Title: 1-phosphatidylinositol 4,5-bisphosphate phosphodiesterase gamma-1 (PLCG1), Homo sapiens (entries 1 to 246 of 739)

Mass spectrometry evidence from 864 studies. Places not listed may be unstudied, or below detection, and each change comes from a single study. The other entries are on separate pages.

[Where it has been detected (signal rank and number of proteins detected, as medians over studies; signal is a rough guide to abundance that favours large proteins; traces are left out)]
iPSC-derived podocytes [rank 86 of 3400 (1 study)]
iPSC-derived neuronal cells [rank 370 of 7600 (1 study)]
osteosarcoma cells [rank 390 of 7100 (1 study)]
embryoid bodies [rank 410 of 7200 (1 study)]
GSC456 glioblastoma stem cells [rank 420 of 7000 (1 study)]
lentoid bodies [rank 480 of 8700 (1 study)]
enteroids [rank 420 of 6300 (1 study)]
OCI-Ly1 cells [rank 470 of 7900 (1 study)]
T-ALL cells [rank 480 of 7500 (1 study)]
QH cells [rank 360 of 3500 (1 study)]
iPSC-derived neural cells [rank 600 of 8300 (1 study)]
SK-MEL-2 cells [rank 600 of 8000 (1 study)]
CA1 region of hippocampus [rank 510 of 5300 (1 study)]
iPSC-derived astrocytes (Homo sapiens with JC polyomavirus) [rank 610 of 7600 (1 study)]
B-ALL cells [rank 340 of 1800 (1 study)]
LPS141 cells [rank 740 of 8200 (1 study)]
K029A cells [rank 710 of 6600 (1 study)]
SK-MEL-147 cells [rank 780 of 8000 (1 study)]
MOLT-4 cells [rank 650 of 5600 (2 studies, 430 to 880)]
BLM cells [rank 800 of 7700 (1 study)]
stem cell-derived cerebral organoids [rank 680 of 5600 (1 study)]
pluripotent stem cell-derived neurons [rank 580 of 4100 (1 study)]
1321N1 cells [rank 1000 of 11000 (1 study)]
MRC-5 cells (Homo sapiens with Simian adenovirus Y25 with Severe acute respiratory syndrome coronavirus 2) [rank 760 of 5900 (1 study)]
OVCAR-8 cells [rank 790 of 6300 (2 studies, 660 to 920)]
giant cell tumor of bone cells [rank 830 of 7000 (1 study)]
metastatic pancreatic ductal adenocarcinoma tumor [rank 880 of 7000 (1 study)]
sputum [rank 470 of 1900 (2 studies, 390 to 540)]
iPSC-derived cortical neurons [rank 790 of 5500 (2 studies, 490 to 1100)]
mammary epithelial and breast cancer cell lines [rank 700 of 4300 (1 study)]
osteoblasts [rank 910 of 7100 (1 study)]
LM2 cells [rank 950 of 7400 (1 study)]
Ewing sarcoma cells [rank 960 of 7300 (1 study)]
HFFF-TERT fibroblasts (Homo sapiens with human cytomegalovirus) [rank 860 of 5800 (1 study)]
prefrontal cortex [rank 1100 of 8500 (1 study)]
MEL202 R625G-DEG cells [rank 1000 of 7900 (1 study)]
CD4+CCR6+ T cells [rank 840 of 5000 (1 study)]
diffuse intrinsic pontine glioma cells [rank 620 of 2600 (1 study)]
MCF7 and T47D cells [rank 1100 of 7400 (1 study)]
HFFF2 cells (Homo sapiens with Human betaherpesvirus 5) [rank 1000 of 6800 (1 study)]
RC-K8 cells [rank 1100 of 7800 (1 study)]
UPMD2 cells [rank 700 of 3200 (1 study)]
WM239A cells [rank 1000 of 7200 (1 study)]
renal proximal tubular epithelial cells (Homo sapiens with BK polyomavirus) [rank 1100 of 7500 (1 study)]
CD4+ T cells [rank 1100 of 7700 (3 studies, 1100 to 2800)]
renal proximal tubular epithelial cells [rank 1100 of 7500 (1 study)]
endothelial cells [rank 850 of 4300 (1 study)]
thymus [rank 720 of 3100 (1 study)]
naive T cells [rank 980 of 5400 (1 study)]
H9 embryonic stem cells [rank 900 of 4600 (1 study)]
medulloblastoma [rank 1200 of 7700 (2 studies, 1100 to 1300)]
fibroblasts (Homo sapiens with Murine respirovirus) [rank 1100 of 7300 (1 study)]
SW1990 cells [rank 1100 of 7000 (1 study)]
A673 cells [rank 1100 of 5900 (2 studies, 800 to 1300)]
MO3.13 cells [rank 690 of 2400 (2 studies, 200 to 1200)]
UPMM3 cells [rank 800 of 3200 (1 study)]
SK-MEL-28 cells [rank 1500 of 11000 (1 study)]
induced neurons [rank 1100 of 5900 (5 studies, 500 to 1900)]
iPSC-derived endothelial cells [rank 1200 of 6700 (1 study)]
Jurkat cells [rank 1100 of 5900 (18 studies, middle half 790 to 1500)]
UPMM2 cells [rank 790 of 3000 (1 study)]
Ewing sarcoma xenograft tumors (Homo sapiens with Mus musculus) [rank 1100 of 5600 (1 study)]
medulloblastoma tumor [rank 1300 of 8300 (1 study)]
GAMG cells [rank 1200 of 7000 (2 studies, 1200 to 1300)]
kidney tubular epithelial cells [rank 1400 of 9200 (1 study)]
cortical organoids [rank 1000 of 4900 (4 studies, 600 to 1200)]
CHP-212 cells [rank 650 of 1900 (1 study)]
U-87 MG cells [rank 1300 of 7400 (3 studies, 1200 to 1700)]
fibroblasts (Homo sapiens with human cytomegalovirus) [rank 1200 of 6600 (1 study)]
HFFF-TERT fibroblasts (Homo sapiens with Human betaherpesvirus 5) [rank 1300 of 7000 (2 studies, 950 to 1600)]
MD55A3 cells [rank 1300 of 7700 (1 study)]
HCCLM3 cells [rank 1200 of 5800 (1 study)]
P12-ICHIKAWA cells [rank 870 of 3300 (1 study)]
iPSC-derived myoblasts [rank 1100 of 5700 (1 study)]
COR-L24 cells [rank 1400 of 8500 (1 study)]
CCRF-CEM cells [rank 920 of 3600 (1 study)]
midbrain organoids [rank 1000 of 4400 (2 studies, 930 to 1100)]
endothelial colony forming cells [rank 1400 of 8300 (1 study)]
BT40 cells [rank 1100 of 4600 (1 study)]
ovarian clear cell carcinoma cells [rank 1200 of 6100 (1 study)]
HFFF2 cells [rank 1300 of 6700 (1 study)]
NCI-H1975 cells [rank 1400 of 7900 (1 study)]
CD8+ CAR-T cells [rank 1300 of 6400 (1 study)]
cardiac endothelial cells [rank 1500 of 8400 (1 study)]
memory T cells [rank 1200 of 5500 (1 study)]
SCC13 cells [rank 1100 of 4400 (1 study)]
hESC-derived organoids [rank 1400 of 7200 (1 study)]
SNU-423 cells [rank 1300 of 6600 (1 study)]
LUHMES cells [rank 1100 of 4700 (2 studies, 690 to 1600)]
lung endothelial cells [rank 1500 of 8500 (1 study)]
LS1034 cells [rank 1500 of 7900 (1 study)]
Kasumi-1 cells [rank 1200 of 5000 (2 studies, 840 to 1500)]
BT-549 cells [rank 1300 of 5900 (4 studies, 410 to 2100)]
perirhinal cortex [rank 1200 of 4900 (1 study)]
glioma stem cells [rank 1400 of 7000 (3 studies, 1200 to 4800)]
foreskin fibroblasts [rank 1400 of 7200 (1 study)]
brain endothelial cells [rank 1600 of 8500 (1 study)]
RKO cells [rank 1300 of 5600 (8 studies, middle half 990 to 1700)]
iPSC-derived neurons [rank 1400 of 6800 (6 studies, 680 to 2300)]
NCI-H2030 cells [rank 1400 of 6500 (2 studies, 690 to 2000)]
1BR3-hTERT cells [rank 1500 of 7400 (1 study)]
CHME3 cells [rank 1000 of 3800 (1 study)]
kidney endothelial cells [rank 1600 of 8500 (1 study)]
blood outgrowth endothelial cells [rank 1600 of 8300 (1 study)]
HUVEC [rank 1400 of 6300 (6 studies, 940 to 2700)]
MNT-1 cells [rank 1300 of 5800 (2 studies, 860 to 1800)]
SKOV3-IP1 cells [rank 1400 of 6300 (1 study)]
NB1 cells [rank 1600 of 8300 (2 studies, 910 to 2300)]
iPSC-derived dopaminergic neurons [rank 1600 of 8800 (1 study)]
SK-N-BE(2) cells (Homo sapiens with Human alphaherpesvirus 3) [rank 1300 of 5600 (1 study)]
QBI-293 cells [rank 1500 of 7000 (1 study)]
Huh7 cells (Homo sapiens with SARS coronavirus) [rank 1400 of 6500 (1 study)]
retinal pigment epithelium [rank 1500 of 7100 (1 study)]
TIG-3 cells [rank 1500 of 6700 (1 study)]
neural progenitor cells [rank 1400 of 5700 (5 studies, 1100 to 2300)]
MOLT-16 cells [rank 1100 of 3400 (1 study)]
entorhinal cortex [rank 1300 of 4800 (1 study)]
cervical squamous cell carcinoma cells [rank 1500 of 6300 (1 study)]
U251 cells [rank 1400 of 5400 (3 studies, 1200 to 2300)]
HSB-2 cells [rank 1100 of 3300 (1 study)]
92-1 cells [rank 1000 of 2900 (1 study)]
glioblastoma cells [rank 1300 of 5000 (6 studies, 690 to 3300)]
liver endothelial cells [rank 1700 of 8400 (1 study)]
brain organoids (Homo sapiens with Oropouche virus) [rank 1400 of 5200 (1 study)]
SK-N-SH cells (Homo sapiens with Severe acute respiratory syndrome coronavirus 2) [rank 1300 of 4600 (1 study)]
induced pluripotent stem cells [rank 1600 of 7000 (20 studies, middle half 1200 to 2100)]
ALL-SIL cells [rank 1100 of 3300 (1 study)]
dermal lymphatic endothelial cells [rank 1300 of 4600 (1 study)]
Hep3B2.1-7 cells [rank 1600 of 6600 (1 study)]
aortic endothelial cells [rank 1500 of 6100 (2 studies, 1300 to 1700)]
JeKo-1 cells [rank 1400 of 5500 (1 study)]
neural stem cells [rank 1800 of 8400 (2 studies, 1600 to 1900)]
SH-SY5Y cells [rank 1700 of 7300 (14 studies, middle half 1100 to 2100)]
KG-1 cells [rank 1500 of 6000 (1 study)]
placenta barrier model [rank 1600 of 7000 (1 study)]
mesangial cells [rank 1600 of 6800 (1 study)]
liver sinusoidal endothelial cells [rank 1600 of 6800 (1 study)]
LX-2 cells [rank 1700 of 7300 (2 studies, 1500 to 1800)]
MRC-5 cells [rank 1400 of 4700 (2 studies, 750 to 2000)]
HEK293T cells (Homo sapiens with Severe acute respiratory syndrome coronavirus 2) [rank 1500 of 5200 (1 study)]
LN-229 cells [rank 1100 of 2900 (1 study)]
bladder cancer cell lines [rank 1400 of 4900 (1 study)]
iPSC-derived astrocytes [rank 1700 of 6900 (3 studies, 1400 to 4100)]
UM-UC-3 cells [rank 1300 of 4100 (2 studies)]
N/TERT keratinocytes [rank 1400 of 4700 (1 study)]
brain microvascular endothelial cells [rank 1400 of 4900 (5 studies, 1100 to 1600)]
D283 Med cells [rank 2000 of 9600 (1 study)]
umbilical cord blood [rank 960 of 2200 (1 study)]
HepG2 cells [rank 1700 of 7000 (16 studies, middle half 1500 to 2600)]
PEER cells [rank 1200 of 3400 (1 study)]
LOUCY cells [rank 1200 of 3600 (1 study)]
HMC3 cells [rank 1900 of 8100 (2 studies, 1400 to 2300)]
Mast97 cells [rank 1900 of 8700 (1 study)]
451Lu cells [rank 1300 of 4000 (1 study)]
KARPAS-45 cells [rank 1200 of 3400 (1 study)]
MAST109 cells [rank 2000 of 8700 (1 study)]
cardiac organoids [rank 1500 of 5200 (2 studies, 480 to 2600)]
HFFF-TERT fibroblasts (Homo sapiens with Vaccinia virus) [rank 1800 of 6900 (2 studies, 1700 to 1900)]
C-28/I2 cells [rank 1300 of 3800 (1 study)]
HFFF-TERT fibroblasts [rank 1800 of 6900 (2 studies, 1700 to 1900)]
differentiated neural progenitor cells [rank 1600 of 5900 (1 study)]
KCNR cells [rank 2000 of 8700 (1 study)]
cerebral organoids [rank 1600 of 5700 (8 studies, middle half 1400 to 1700)]
SK-N-BE(2) cells [rank 1700 of 6600 (2 studies, 1200 to 2300)]
pancreatic neuroendocrine neoplasm [rank 1800 of 7000 (1 study)]
cancer cell lines [rank 1800 of 6900 (2 studies, 1700 to 1900)]
iPSC-derived cardiomyocytes [rank 1800 of 6400 (4 studies, 1200 to 3400)]
neuroblastoma cells [rank 1400 of 3800 (1 study)]
HFE cells [rank 910 of 1700 (1 study)]
brain [rank 1600 of 5100 (3 studies, 1100 to 2100)]
iPSC-derived midbrain progenitor cells [rank 1800 of 6700 (1 study)]
A375 cells [rank 1700 of 6000 (12 studies, middle half 1400 to 2100)]
luminal progenitor cells [rank 1700 of 5800 (1 study)]
bone marrow mesenchymal stem cells [rank 1700 of 5500 (2 studies, 700 to 2600)]
PC-3 cells [rank 1800 of 6400 (9 studies, middle half 1300 to 2000)]
HCT-15 cells [rank 1700 of 5400 (1 study)]
T cells [rank 1400 of 3900 (6 studies, 960 to 2100)]
HUVEC-CS cells [rank 1700 of 5900 (1 study)]
HPB-ALL cells [rank 1300 of 3200 (1 study)]
synovial membrane [rank 1900 of 7000 (1 study)]
low-grade serous ovarian cancer cells [rank 1300 of 3400 (1 study)]
SUP-T1 cells [rank 1300 of 3100 (1 study)]
melanoma [rank 2000 of 7400 (2 studies, 1900 to 2000)]
A549-hACE2 cells (Homo sapiens with Severe acute respiratory syndrome coronavirus 2) [rank 1900 of 6700 (1 study)]
KG-1a cells [rank 1800 of 6000 (1 study)]
RD cells [rank 2000 of 7700 (2 studies)]
HEK293 Flp-In cells [rank 2100 of 8400 (1 study)]
SW620 cells [rank 1900 of 6700 (4 studies, 1500 to 2900)]
Flp-In 293 cells [rank 2000 of 7700 (1 study)]
dermal microvascular endothelial cells [rank 1900 of 6700 (2 studies, 890 to 2900)]
HEK293A cells [rank 1600 of 4400 (1 study)]
A375R cells [rank 1800 of 5600 (1 study)]
embryonic stem cells [rank 2000 of 7200 (5 studies, 450 to 2400)]
MelJuSo cells [rank 1900 of 6700 (1 study)]
MM6 cells [rank 1800 of 5900 (1 study)]
hTERT RPE-1 cells [rank 2000 of 7100 (3 studies, 1100 to 2200)]
H1299 cells [rank 2000 of 7300 (3 studies, 1900 to 2700)]
U2OS cells [rank 1800 of 5900 (16 studies, middle half 1500 to 2000)]
A549-hACE2 cells [rank 2000 of 6700 (1 study)]
CD3+ T cells [rank 1300 of 3100 (1 study)]
MDA-MB-231 cells [rank 1800 of 5300 (26 studies, middle half 1300 to 2600)]
A-498 cells [rank 1800 of 5300 (2 studies, 1300 to 2200)]
urothelial cells (Homo sapiens with BK polyomavirus) [rank 2100 of 7500 (1 study)]
umbilical vein endothelial cells [rank 1800 of 5600 (4 studies, 1100 to 2000)]
mesenchymal stem cells [rank 2000 of 6900 (2 studies, 1700 to 2300)]
conventional CD4+ T cells [rank 1300 of 3000 (1 study)]
glioblastoma stem cells [rank 1400 of 3400 (1 study)]
SiHa cells (Homo sapiens with Human papillomavirus type 16) [rank 1500 of 3900 (1 study)]
MCF-7 cells [rank 1700 of 4600 (30 studies, middle half 1100 to 2100)]
U937 cells [rank 1900 of 6100 (4 studies, 1400 to 2400)]
white matter [rank 1800 of 5200 (2 studies, 1300 to 2300)]
HAP1 cells [rank 2000 of 7000 (12 studies, middle half 1600 to 2400)]
Ramos cells [rank 2000 of 6600 (3 studies, 1600 to 2400)]
urothelial tumoroids [rank 1500 of 3800 (1 study)]
AC16 cells (Homo sapiens with Severe acute respiratory syndrome coronavirus 2) [rank 1600 of 4400 (1 study)]
activated CD4+ T cells [rank 1400 of 3400 (1 study)]
cerebral cortex [rank 1800 of 5500 (4 studies, 1400 to 2200)]
T47D cells [rank 1900 of 5700 (4 studies, 1500 to 3600)]
trophectoderm-like cells [rank 2300 of 8600 (1 study)]
tumor [rank 2000 of 6200 (1 study)]
neuroepithelial stem cells [rank 1400 of 3200 (1 study)]
frontal lobe [rank 1400 of 3000 (1 study)]
JJN-3 cells [rank 2300 of 8400 (1 study)]
iPSC-derived cardiomyocyte differentiation culture [rank 1700 of 4400 (1 study)]
urothelial cells [rank 2200 of 7500 (1 study)]
NCI-H929 cells [rank 2300 of 8500 (1 study)]
induced regulatory T cells [rank 1500 of 3500 (1 study)]
HEK293 cells [rank 2100 of 6500 (40 studies, middle half 1600 to 2800)]
PeTa cells [rank 1600 of 3700 (1 study)]
neural stem cell spheroids [rank 1300 of 2600 (1 study)]
HEK293T cells [rank 1900 of 5500 (42 studies, middle half 1300 to 2500)]
middle temporal gyrus [rank 1500 of 3200 (1 study)]
coronary artery endothelial cells [rank 1800 of 4800 (2 studies, 1300 to 2300)]
glioblastoma tumor [rank 1500 of 3100 (1 study)]
podocytes [rank 1400 of 2900 (1 study)]
CD8+ T cells [rank 1300 of 2600 (3 studies, 1200 to 1900)]
HT-1080 cells [rank 2100 of 6600 (4 studies, 1600 to 3500)]
BJ-5ta cells [rank 2100 of 6400 (1 study)]
LS180 cells [rank 2700 of 11000 (1 study)]
hippocampal graft (Homo sapiens with Mus musculus) [rank 2300 of 7600 (1 study)]
A549-ACE2 cells (Homo sapiens with Severe acute respiratory syndrome coronavirus 2) [rank 2000 of 5700 (2 studies)]
urothelial tumor cells [rank 1600 of 3700 (1 study)]
UT-7 cells [rank 2000 of 5900 (1 study)]
kidney organoids [rank 1600 of 3800 (2 studies, 1200 to 2000)]
143B cells [rank 1800 of 4500 (1 study)]
KURAMOCHI cells [rank 1900 of 5100 (1 study)]